At2g36670 (Eukaryotic aspartyl protease family protein) in Arabidopsis thaliana

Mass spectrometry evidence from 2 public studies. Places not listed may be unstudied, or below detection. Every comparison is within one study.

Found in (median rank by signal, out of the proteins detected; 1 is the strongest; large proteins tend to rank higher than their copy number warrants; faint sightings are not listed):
- seed | no. 3800 of 7800 (1 study)

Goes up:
- Cvi-0 vs Col-0, imbibed seeds, monosomal fraction — seeds of Arabidopsis thaliana accession Cvi-0 vs seeds of Arabidopsis thaliana accession Col-0 — 5.3× (n=3)
- Cvi-0 vs Col-0, imbibed seeds, polysomal fraction — seeds of Arabidopsis thaliana accession Cvi-0 vs seeds of Arabidopsis thaliana accession Col-0 — 2.6× (n=3)

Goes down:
- imbibed (48 h) vs after-ripened seeds, monosomal fraction — seeds of Arabidopsis thaliana accession Col-0 — 6.1× (n=3)